**LOC100306618 Macrophage migration inhibitory factor, Glycine max**

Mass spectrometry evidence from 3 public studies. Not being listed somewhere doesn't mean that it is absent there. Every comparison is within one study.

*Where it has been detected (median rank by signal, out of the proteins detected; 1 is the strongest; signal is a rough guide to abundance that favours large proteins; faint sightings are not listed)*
• tofu — rank 740 of 1300 (1 study)
• root — rank 1900 of 5500 (1 study)
• radicle — rank 1500 of 3100 (1 study)